**Proteins in human iPSC-derived cardiac organoids with wild-type RBM20 (rows 1–305 of 4578)**

Cardiac organoids (cardioids) were grown from human induced pluripotent stem cells carrying the normal RBM20 gene and lysed in SDS for total protein. They are the reference for engineered lines with RBM20 variants or a knockout. RBM20 is a heart splicing regulator whose mutations cause dilated cardiomyopathy.

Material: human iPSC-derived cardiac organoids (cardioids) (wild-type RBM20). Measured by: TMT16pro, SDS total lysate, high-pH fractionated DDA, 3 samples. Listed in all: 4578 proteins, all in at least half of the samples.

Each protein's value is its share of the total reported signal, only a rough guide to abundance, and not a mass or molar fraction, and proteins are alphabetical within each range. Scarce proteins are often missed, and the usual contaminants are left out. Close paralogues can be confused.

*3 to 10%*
- H2BC5
- H4C1

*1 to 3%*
- DPYSL5
- H2AZ1
- H3C1
- MYH7
- TTN

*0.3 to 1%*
- ANXA6
- ATP5F1A
- CKAP4
- COL14A1
- FLNC
- GAPDH
- H1-5
- H2AX
- HADHA
- HNRNPU
- HSP90AB1
- HSP90B1
- HSPA5
- HSPA8
- HSPD1
- KRT8
- LMNB1
- MYH10
- MYH6
- MYH9
- NCL
- P4HB
- PHB2
- PLEC
- RBMX
- SERPINH1
- SPTAN1
- SPTBN1
- TLN1
- VCL
- VIM

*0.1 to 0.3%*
- ACTN2
- AFG3L2
- ALDOA
- ANXA2
- ANXA5
- APMAP
- ATP1A1
- ATP2A2
- ATP5F1B
- BCAP31
- CALR
- CAND1
- CANX
- CCT2
- CCT4
- CCT7
- CLTC
- COL6A3
- DCN
- DES
- DHX9
- DLD
- DLST
- DSP
- DYNC1H1
- EEF1A1
- EEF2
- EIF3A
- ENO1
- FASN
- FLNA
- FLOT2
- FN1
- GANAB
- GLG1
- GLUD1
- GSN
- H1-3
- H1-4
- H2AC11
- HADHB
- HK1
- HMGN2
- HNRNPA2B1
- HNRNPA3
- HNRNPC
- HNRNPD
- HNRNPK
- HNRNPM
- HNRNPR
- HP1BP3
- HSP90AA1
- HSPA1A
- HSPA9
- HSPG2
- HTRA1
- HYOU1
- IGF2BP1
- IGF2R
- IMMT
- KRT19
- LAMB1
- LAMC1
- LMNA
- LMNB2
- LRP1
- MATR3
- MSN
- MYOF
- NCAM1
- NNT
- NOMO3
- NONO
- NPM1
- NUMA1
- P4HA1
- PARP1
- PDCD6IP
- PDIA3
- PDIA4
- PGK1
- PKM
- PLOD1
- PPIB
- PRKDC
- PXDN
- RAB1A
- RALY
- RPL23A
- RPL26
- RPL3
- RPL7
- RPL8
- RPN1
- RPS2
- RPS27A
- RPS3
- RPS3A
- RRBP1
- SDHA
- SEPTIN2
- SFPQ
- SLC25A3
- SLC25A4
- SLC25A5
- SND1
- TOMM70
- TPM1
- TPR
- TUBA1C
- TUBB
- UGP2
- UNC45B
- UQCRC1
- UQCRC2
- UQCRFS1
- VCAN
- VCP
- VDAC1
- VDAC2

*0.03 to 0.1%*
- ACTN4
- AGRN
- AHNAK
- ANXA11
- ANXA4
- AP2A1
- APOE
- ARHGAP1
- ASPH
- ATP1B1
- ATP5F1C
- BGN
- BSG
- CAP1
- CCT5
- CCT6A
- CCT8
- CHCHD3
- COLGALT1
- COPA
- CTNNA1
- CYB5R3
- DARS1
- DDB1
- DDOST
- DDX17
- DDX39B
- DDX5
- DLAT
- DMD
- DNM2
- ECH1
- ECHS1
- EFTUD2
- EIF4A1
- EMILIN1
- ERLIN2
- EZR
- FBN2
- FH
- FLNB
- GOT2
- H1-0
- H1-10
- H1-2
- HADH
- HDLBP
- HMGB1
- HNRNPA0
- HNRNPA1
- HNRNPDL
- HNRNPUL2
- HSD17B4
- HSPB1
- HUWE1
- IDH2
- ILF3
- IQGAP1
- ITGAV
- ITGB1
- JUP
- KRT18
- KTN1
- LAMA2
- LAMA4
- LAMA5
- LAMB2
- LETM1
- LMAN1
- LRPPRC
- LRRC59
- MACF1
- MACROH2A1
- MACROH2A2
- MAP1B
- MAP2K1
- MDH2
- MOGS
- MYBPC3
- MYO18A
- MYO1C
- NDUFS1
- NID1
- NID2
- PABPC1
- PCYOX1
- PGD
- PGM1
- PKP2
- PLOD2
- PRPF8
- PSIP1
- PSMD1
- PTGIS
- PYGB
- RAB10
- RAB11B
- RAN
- RCN1
- RPL10A
- RPL13
- RPL24
- RPL35A
- RPL5
- RPL7A
- RPLP0
- RPN2
- RPS11
- RPS18
- RPS4X
- RPS7
- RPS9
- RTN4
- SDHB
- SF3B2
- SF3B3
- SHMT2
- SLC25A12
- SMARCA5
- SMC1A
- SMC3
- SNRNP200
- SPCS2
- SRSF1
- SRSF6
- STOM
- STT3A
- SUCLA2
- SUPT16H
- TFRC
- TGFBI
- TGM2
- THRAP3
- TLN2
- TMED10
- TMED2
- TOP1
- TOP2B
- TPM4
- TRAP1
- TRIM28
- TUBB6
- UGGT1
- VDAC3
- XRCC5
- XRCC6
- YWHAE

Histones, cardiac sarcomere proteins (TTN, MYH7, MYH6, TPM1) and non-muscle myosins and vimentin rank high. Collagens and endoplasmic reticulum chaperones (HSPA5, HSP90B1, P4HB) are also prominent, consistent with a mix of cardiomyocytes and fibroblast-like cells. MYH7 exceeds MYH6, as in human ventricle.